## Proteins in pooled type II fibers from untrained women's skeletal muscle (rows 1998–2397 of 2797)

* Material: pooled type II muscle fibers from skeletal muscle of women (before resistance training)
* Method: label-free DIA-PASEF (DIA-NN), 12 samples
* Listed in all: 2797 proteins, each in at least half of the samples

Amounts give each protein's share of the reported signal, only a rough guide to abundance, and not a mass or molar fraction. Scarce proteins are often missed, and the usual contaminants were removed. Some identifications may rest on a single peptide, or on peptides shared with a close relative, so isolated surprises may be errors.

* CTSA: 24 ppm, seen in 11 of 12
* BABAM1: 24 ppm, seen in 11 of 12
* UBE2F: 24 ppm
* SRSF1: 24 ppm, seen in 9 of 12
* ASAH1: 24 ppm
* TPMT: 24 ppm, seen in 10 of 12
* CRK: 24 ppm, seen in 10 of 12
* RPL8: 24 ppm, seen in 11 of 12
* APEX1: 23 ppm
* UBL5: 23 ppm
* F13A1: 23 ppm, seen in 9 of 12
* YTHDF3: 23 ppm
* MGLL: 23 ppm
* USP7: 23 ppm
* SERPINH1: 23 ppm
* PPP2R3A: 23 ppm
* RPL31: 23 ppm
* ACSM5: 23 ppm, seen in 11 of 12
* PPM1B: 23 ppm
* CPSF6: 23 ppm, seen in 8 of 12
* UBR4: 23 ppm
* STAM: 23 ppm, seen in 10 of 12
* MRPL37: 23 ppm, seen in 10 of 12
* ATXN10: 23 ppm, seen in 11 of 12
* CIAPIN1: 23 ppm, seen in 11 of 12
* MLYCD: 23 ppm
* PDK4: 23 ppm, seen in 10 of 12
* GUSB: 23 ppm
* RPS9: 23 ppm
* TRIM28: 23 ppm
* CRIP1: 23 ppm, seen in 9 of 12
* MLEC: 23 ppm, seen in 11 of 12
* STAT5B: 23 ppm
* NDUFAF4: 23 ppm
* EFTUD2: 23 ppm, seen in 11 of 12
* PAK1: 23 ppm
* CPNE3: 22 ppm, seen in 11 of 12
* LRRC2: 22 ppm, seen in 11 of 12
* THOP1: 22 ppm
* ATP6V1E1: 22 ppm
* CCDC25: 22 ppm, seen in 10 of 12
* EHD4: 22 ppm
* DBNL: 22 ppm, seen in 7 of 12
* HP1BP3: 22 ppm
* BCKDHB: 22 ppm, seen in 10 of 12
* BNIP3: 22 ppm, seen in 11 of 12
* NUDT2: 22 ppm
* GLS: 22 ppm, seen in 10 of 12
* TRMT112: 22 ppm
* DYNC1LI2: 22 ppm
* TBRG4: 22 ppm, seen in 10 of 12
* SENP8: 22 ppm
* HEBP1: 22 ppm
* DCAF11: 22 ppm, seen in 11 of 12
* PGLYRP2: 22 ppm, seen in 11 of 12
* RPS25: 22 ppm
* RABGGTB: 22 ppm, seen in 10 of 12
* TSTD1: 22 ppm, seen in 11 of 12
* RPL18: 22 ppm, seen in 11 of 12
* COX17: 22 ppm, seen in 11 of 12
* DOHH: 22 ppm
* GOLPH3: 22 ppm, seen in 10 of 12
* RDH14: 22 ppm
* NOP14: 22 ppm, seen in 7 of 12
* ATPAF1: 22 ppm, seen in 10 of 12
* CYGB: 22 ppm, seen in 9 of 12
* TIMM8B: 21 ppm, seen in 9 of 12
* DENR: 21 ppm, seen in 11 of 12
* ACTR3: 21 ppm
* PPIE: 21 ppm
* ALYREF: 21 ppm
* ARID4A: 21 ppm, seen in 11 of 12
* DEFA1: 21 ppm, seen in 8 of 12
* STX4: 21 ppm
* SEPHS1: 21 ppm
* MATR3: 21 ppm
* IGKV2-30: 21 ppm, seen in 10 of 12
* RPL30: 21 ppm, seen in 11 of 12
* ANKRD1: 21 ppm, seen in 10 of 12
* HBG2: 21 ppm, seen in 9 of 12
* COPG1: 21 ppm, seen in 11 of 12
* SARNP: 21 ppm, seen in 10 of 12
* TOMM22: 21 ppm
* POR: 21 ppm, seen in 9 of 12
* MT-CO3: 21 ppm
* ACE: 21 ppm, seen in 8 of 12
* HDLBP: 21 ppm
* FBL: 21 ppm, seen in 10 of 12
* PPIL3: 21 ppm
* STARD7: 21 ppm
* HUWE1: 21 ppm
* SRCIN1: 21 ppm, seen in 9 of 12
* EML2: 21 ppm, seen in 11 of 12
* MRPL46: 21 ppm, seen in 11 of 12
* RUSF1: 21 ppm, seen in 10 of 12
* ECM1: 21 ppm, seen in 11 of 12
* GNG12: 21 ppm, seen in 11 of 12
* SFXN1: 21 ppm, seen in 10 of 12
* CLYBL: 21 ppm, seen in 11 of 12
* RHOC: 21 ppm, seen in 11 of 12
* SEPTIN7: 21 ppm
* ATE1: 21 ppm, seen in 11 of 12
* FAF1: 21 ppm, seen in 8 of 12
* OSBPL6: 21 ppm, seen in 11 of 12
* SELENOW: 21 ppm
* NONO: 21 ppm
* AKAP1: 21 ppm
* DRG2: 21 ppm
* CD63: 20 ppm, seen in 9 of 12
* UBE2G2: 20 ppm, seen in 11 of 12
* CAPG: 20 ppm, seen in 10 of 12
* JAGN1: 20 ppm, seen in 10 of 12
* PAM16: 20 ppm, seen in 9 of 12
* BPNT1: 20 ppm
* TSSC4: 20 ppm, seen in 9 of 12
* RPS17: 20 ppm
* VAMP5: 20 ppm
* DAP3: 20 ppm, seen in 11 of 12
* CNST: 20 ppm, seen in 11 of 12
* CYRIA: 20 ppm, seen in 9 of 12
* PVALB: 20 ppm, seen in 11 of 12
* NCK1: 20 ppm
* NPTN: 20 ppm, seen in 9 of 12
* DIAPH1: 20 ppm
* ITGB1BP2: 20 ppm
* UBE2O: 20 ppm
* CLIC1: 20 ppm
* UQCC6: 20 ppm, seen in 9 of 12
* BCCIP: 20 ppm, seen in 10 of 12
* SRA1: 20 ppm, seen in 11 of 12
* ACTR1B: 20 ppm
* HMBS: 20 ppm
* ZNFX1: 20 ppm, seen in 11 of 12
* CACYBP: 20 ppm
* TOMM40: 20 ppm, seen in 11 of 12
* EGFLAM: 20 ppm
* MRPS34: 20 ppm, seen in 10 of 12
* RPL13A: 20 ppm, seen in 11 of 12
* YIPF3: 20 ppm, seen in 7 of 12
* CARHSP1: 20 ppm, seen in 9 of 12
* DNAJB2: 20 ppm, seen in 11 of 12
* METAP1: 20 ppm
* SERPINB9: 20 ppm
* GNA11: 20 ppm, seen in 8 of 12
* LSM14B: 20 ppm
* ATG4B: 19 ppm, seen in 11 of 12
* L3HYPDH: 19 ppm, seen in 10 of 12
* TMEM38A: 19 ppm, seen in 10 of 12
* SYNGR1: 19 ppm, seen in 8 of 12
* UBE4A: 19 ppm, seen in 11 of 12
* STYXL2: 19 ppm, seen in 11 of 12
* BABAM2: 19 ppm, seen in 11 of 12
* KCNJ11: 19 ppm
* NIBAN2: 19 ppm
* TMSB4X: 19 ppm
* NCK2: 19 ppm, seen in 9 of 12
* KTI12: 19 ppm
* AP2A1: 19 ppm, seen in 11 of 12
* RBM8A: 19 ppm
* BUB3: 19 ppm, seen in 10 of 12
* ATPAF2: 19 ppm, seen in 10 of 12
* HBZ: 19 ppm, seen in 8 of 12
* CORO1B: 19 ppm, seen in 11 of 12
* AUH: 19 ppm
* IGHV1-18: 19 ppm, seen in 10 of 12
* MAPDA: 19 ppm, seen in 10 of 12
* TPRKB: 19 ppm, seen in 11 of 12
* ZRANB2: 19 ppm, seen in 11 of 12
* RAB9A: 19 ppm
* TRAPPC3: 19 ppm, seen in 10 of 12
* LSM3: 19 ppm, seen in 10 of 12
* RRAD: 19 ppm
* NMRK1: 19 ppm
* CHCHD2: 19 ppm, seen in 11 of 12
* SNX9: 19 ppm
* IGFBP7: 19 ppm, seen in 10 of 12
* RAB24: 19 ppm, seen in 10 of 12
* CSNK1A1: 18 ppm
* LIN7C: 18 ppm, seen in 9 of 12
* PIGK: 18 ppm, seen in 11 of 12
* MANF: 18 ppm, seen in 8 of 12
* AP4S1: 18 ppm, seen in 10 of 12
* MTR: 18 ppm
* ABRA: 18 ppm, seen in 9 of 12
* ARHGDIB: 18 ppm
* SNAP23: 18 ppm
* RANGAP1: 18 ppm, seen in 10 of 12
* GABARAP: 18 ppm, seen in 11 of 12
* QKI: 18 ppm, seen in 10 of 12
* EIF4B: 18 ppm
* AHCYL1: 18 ppm, seen in 10 of 12
* ABHD16A: 18 ppm, seen in 11 of 12
* RRM2B: 18 ppm, seen in 11 of 12
* AGO2: 18 ppm, seen in 11 of 12
* RHAG: 18 ppm, seen in 10 of 12
* CNP: 18 ppm, seen in 11 of 12
* MRPS30: 18 ppm, seen in 11 of 12
* SNRPGP15: 18 ppm, seen in 11 of 12
* COA5: 18 ppm, seen in 11 of 12
* GPX7: 18 ppm
* SF3B6: 18 ppm
* TRIM63: 18 ppm, seen in 10 of 12
* DNAJB11: 18 ppm, seen in 7 of 12
* METAP1D: 18 ppm, seen in 10 of 12
* HOOK3: 18 ppm
* PRKAA1: 18 ppm
* MRPL45: 18 ppm, seen in 11 of 12
* NGLY1: 18 ppm, seen in 11 of 12
* BTF3L4: 18 ppm, seen in 6 of 12
* NEK9: 18 ppm, seen in 8 of 12
* CSPG4: 18 ppm, seen in 10 of 12
* CCDC90B: 18 ppm, seen in 10 of 12
* CSMD3: 18 ppm, seen in 9 of 12
* PPP1R3D: 18 ppm, seen in 10 of 12
* LRG1: 18 ppm, seen in 10 of 12
* HTATSF1: 18 ppm
* CHID1: 18 ppm, seen in 11 of 12
* POFUT1: 17 ppm
* MRPL48: 17 ppm, seen in 11 of 12
* CCDC43: 17 ppm, seen in 11 of 12
* PPP6R3: 17 ppm
* ILF2: 17 ppm, seen in 9 of 12
* SNU13: 17 ppm
* LAMA5: 17 ppm
* PFAS: 17 ppm, seen in 11 of 12
* MFF: 17 ppm
* EIF5B: 17 ppm, seen in 11 of 12
* MT-CYB: 17 ppm, seen in 8 of 12
* CFHR1: 17 ppm, seen in 10 of 12
* HRAS: 17 ppm, seen in 10 of 12
* AKT2: 17 ppm, seen in 11 of 12
* DUSP13A: 17 ppm, seen in 11 of 12
* RER1: 17 ppm, seen in 10 of 12
* DTYMK: 17 ppm, seen in 9 of 12
* MRPL4: 17 ppm, seen in 9 of 12
* HSPA12B: 17 ppm, seen in 9 of 12
* TMEM256: 17 ppm, seen in 8 of 12
* COL3A1: 17 ppm, seen in 10 of 12
* MAPKAPK3: 17 ppm, seen in 7 of 12
* RABEP1: 17 ppm
* DST: 17 ppm, seen in 9 of 12
* TSN: 17 ppm
* ADRM1: 17 ppm, seen in 10 of 12
* GADD45GIP1: 17 ppm, seen in 10 of 12
* RPL3L: 17 ppm
* DYNLT1: 17 ppm, seen in 11 of 12
* SNX17: 16 ppm, seen in 9 of 12
* SRP9: 16 ppm
* FAM98B: 16 ppm, seen in 10 of 12
* CORO1C: 16 ppm, seen in 10 of 12
* ACTL6A: 16 ppm, seen in 10 of 12
* TPD52: 16 ppm
* SNX12: 16 ppm, seen in 10 of 12
* PLXDC2: 16 ppm, seen in 11 of 12
* HGS: 16 ppm, seen in 11 of 12
* RHOG: 16 ppm, seen in 11 of 12
* TIGAR: 16 ppm
* UBE2K: 16 ppm, seen in 6 of 12
* ITGAV: 16 ppm
* DNAJC7: 16 ppm, seen in 11 of 12
* RBMX: 16 ppm
* LGALS3BP: 16 ppm, seen in 8 of 12
* PEF1: 16 ppm, seen in 8 of 12
* UBR3: 16 ppm
* CKAP4: 16 ppm, seen in 10 of 12
* RNF181: 16 ppm, seen in 8 of 12
* GATM: 16 ppm, seen in 8 of 12
* SMIM11: 16 ppm, seen in 11 of 12
* GSPT2: 16 ppm, seen in 7 of 12
* ITGA8: 16 ppm, seen in 9 of 12
* HSPA12A: 16 ppm, seen in 11 of 12
* FKBP7: 16 ppm, seen in 11 of 12
* ADPRH: 16 ppm, seen in 9 of 12
* LHPP: 16 ppm, seen in 11 of 12
* SELENOO: 16 ppm
* LMNB1: 16 ppm, seen in 11 of 12
* CARS1: 16 ppm, seen in 9 of 12
* SPRYD4: 16 ppm, seen in 11 of 12
* SLC37A4: 16 ppm, seen in 11 of 12
* CSK: 16 ppm, seen in 9 of 12
* RAB18: 16 ppm, seen in 11 of 12
* COX20: 16 ppm, seen in 11 of 12
* PRKCQ: 16 ppm
* NAA10: 16 ppm
* MMAB: 15 ppm, seen in 8 of 12
* TPR: 15 ppm
* UBE2H: 15 ppm
* SUPV3L1: 15 ppm, seen in 11 of 12
* PTGES3L: 15 ppm, seen in 10 of 12
* ACAT2: 15 ppm
* VPS45: 15 ppm, seen in 11 of 12
* OXSM: 15 ppm, seen in 11 of 12
* EIF2A: 15 ppm, seen in 11 of 12
* STRIP2: 15 ppm
* MYH10: 15 ppm, seen in 11 of 12
* PRKN: 15 ppm, seen in 11 of 12
* PRMT7: 15 ppm
* COPG2: 15 ppm
* CD34: 15 ppm
* FLAD1: 15 ppm, seen in 10 of 12
* TPPP3: 15 ppm, seen in 11 of 12
* CEFIP: 15 ppm
* CDV3: 15 ppm, seen in 10 of 12
* STX12: 15 ppm, seen in 9 of 12
* WASHC5: 15 ppm, seen in 11 of 12
* UBQLN2: 15 ppm, seen in 11 of 12
* TIMM21: 15 ppm, seen in 11 of 12
* ZYX: 15 ppm, seen in 11 of 12
* ACSS3: 15 ppm, seen in 11 of 12
* UBA6: 15 ppm
* ACAD9: 15 ppm
* FAM98A: 15 ppm, seen in 11 of 12
* CNN1: 15 ppm, seen in 10 of 12
* THOC3: 15 ppm, seen in 7 of 12
* CHMP2A: 15 ppm, seen in 6 of 12
* POTEKP: 15 ppm, seen in 9 of 12
* MRRF: 15 ppm, seen in 7 of 12
* FTO: 15 ppm, seen in 6 of 12
* TMED1: 15 ppm, seen in 9 of 12
* TAB1: 15 ppm, seen in 11 of 12
* PRPF19: 15 ppm, seen in 11 of 12
* TMEM65: 15 ppm, seen in 9 of 12
* FUCA1: 15 ppm, seen in 9 of 12
* ALDH1A2: 14 ppm, seen in 6 of 12
* FGGY: 14 ppm, seen in 11 of 12
* RALB: 14 ppm, seen in 11 of 12
* SF3A1: 14 ppm, seen in 10 of 12
* TMPO: 14 ppm
* SHOC2: 14 ppm
* MTRR: 14 ppm, seen in 9 of 12
* LARP1: 14 ppm, seen in 11 of 12
* PDCL3: 14 ppm
* PON1: 14 ppm, seen in 10 of 12
* MT-ND5: 14 ppm, seen in 9 of 12
* PTPN23: 14 ppm, seen in 9 of 12
* CCDC47: 14 ppm, seen in 10 of 12
* RPA3: 14 ppm, seen in 10 of 12
* SYAP1: 14 ppm, seen in 11 of 12
* ABCB10: 14 ppm, seen in 10 of 12
* EIF1B: 14 ppm, seen in 11 of 12
* SSU72: 14 ppm, seen in 11 of 12
* WBP2: 14 ppm, seen in 9 of 12
* GMPS: 14 ppm, seen in 8 of 12
* DDI2: 14 ppm, seen in 10 of 12
* NCKAP1: 14 ppm, seen in 11 of 12
* EPB41L2: 14 ppm, seen in 8 of 12
* RPS23: 14 ppm, seen in 9 of 12
* ZYG11B: 14 ppm
* CBX1: 14 ppm, seen in 9 of 12
* PIP4K2B: 14 ppm, seen in 11 of 12
* COPB1: 14 ppm, seen in 10 of 12
* ATG3: 14 ppm, seen in 9 of 12
* ARPC5L: 14 ppm, seen in 11 of 12
* TYMP: 14 ppm, seen in 11 of 12
* SRGAP3: 14 ppm, seen in 11 of 12
* PM20D2: 14 ppm, seen in 8 of 12
* MAGOH: 14 ppm
* ACSF3: 14 ppm, seen in 6 of 12
* PICALM: 14 ppm, seen in 11 of 12
* HS1BP3: 14 ppm
* EPN1: 14 ppm, seen in 11 of 12
* GOLGA3: 14 ppm, seen in 6 of 12
* LAMP1: 14 ppm, seen in 8 of 12
* GPC1: 14 ppm, seen in 10 of 12
* NEU3: 14 ppm, seen in 11 of 12
* MPDU1: 14 ppm, seen in 9 of 12
* RCSD1: 14 ppm, seen in 9 of 12
* RPL23: 14 ppm
* SETD3: 14 ppm, seen in 10 of 12
* SSPN: 13 ppm, seen in 10 of 12
* CD99L2: 13 ppm, seen in 10 of 12
* ITGA1: 13 ppm, seen in 10 of 12
* GIT2: 13 ppm, seen in 8 of 12
* MAPRE3: 13 ppm
* OSBPL11: 13 ppm, seen in 7 of 12
* MSRA: 13 ppm, seen in 8 of 12
* MRPL19: 13 ppm, seen in 9 of 12
* RPS6KB1: 13 ppm, seen in 7 of 12
* UQCC3: 13 ppm, seen in 10 of 12
* NUDT16: 13 ppm, seen in 8 of 12
* P4HA1: 13 ppm, seen in 11 of 12
* MPO: 13 ppm, seen in 6 of 12
* MIF4GD: 13 ppm, seen in 10 of 12
* OAT: 13 ppm, seen in 10 of 12
* GPC4: 13 ppm, seen in 10 of 12
* TTC1: 13 ppm
* DNM1: 13 ppm, seen in 7 of 12
* GATC: 13 ppm, seen in 10 of 12
* GATD1: 13 ppm, seen in 8 of 12
* HECTD1: 13 ppm, seen in 8 of 12
* TUBB4A: 13 ppm, seen in 11 of 12
* SRPRB: 13 ppm, seen in 11 of 12
* SNRPC: 13 ppm, seen in 11 of 12
* SKIC3: 13 ppm, seen in 11 of 12
* RAB4A: 13 ppm, seen in 8 of 12
* CMAS: 13 ppm, seen in 10 of 12
* U2AF2: 13 ppm, seen in 11 of 12
* RPS5: 13 ppm
* VASP: 13 ppm, seen in 10 of 12
* PDK1: 13 ppm, seen in 10 of 12